## TAT2 Tryptophan permease in Saccharomyces cerevisiae [P38967]

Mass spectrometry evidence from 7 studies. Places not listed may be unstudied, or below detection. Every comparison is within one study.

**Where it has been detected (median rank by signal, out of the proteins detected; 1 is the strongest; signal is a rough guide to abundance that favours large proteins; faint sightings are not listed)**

  cultured cells  rank 3000 of 5200 (2 studies, 2900 to 3100)

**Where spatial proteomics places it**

  plasma membrane  yeast cells

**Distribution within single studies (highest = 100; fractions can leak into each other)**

  fractions of cultured cells: ER membranes, Rtn1 immunoisolation 100, carbonate-washed membranes 25, crude membranes 10, whole 2

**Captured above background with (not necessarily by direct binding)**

  Mcm4-GFP pull-down vs untagged control, both untreated, in GFP-trap pull-downs from Saccharomyces cerevisiae W303 cells: quantified only in Mcm4-GFP, untreated (n=4)
  Mcm4-GFP pull-down vs untagged control, both with MMS, in GFP-trap pull-downs from Saccharomyces cerevisiae W303 cells: quantified only in Mcm4-GFP, MMS (n=3)
  FLAG-tagged Jlp2 pull-down vs HA-tagged Jlp2 control, in anti-FLAG pull-downs from Saccharomyces cerevisiae cells: 12-fold (n=4)

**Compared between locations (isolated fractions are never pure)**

  Rtn1-isolated ER membranes vs whole cell lysate, in Saccharomyces cerevisiae cells expressing Rtn1 bait grown in SCD complete medium: 18-fold higher (n=3)

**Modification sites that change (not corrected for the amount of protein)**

  S12 phosphorylation (P38967): nitrogen starvation vs exponential growth, wild type, in Saccharomyces cerevisiae wild-type cells grown in synthetic dextrose complete medium: 3-fold higher (n=6)
  S21 phosphorylation (P38967): nitrogen starvation vs exponential growth, wild type, in Saccharomyces cerevisiae wild-type cells grown in synthetic dextrose complete medium: 2.2-fold higher (n=6)
  S8 phosphorylation (P38967): nitrogen starvation vs exponential growth, wild type, in Saccharomyces cerevisiae wild-type cells grown in synthetic dextrose complete medium: 3.3-fold higher (n=6)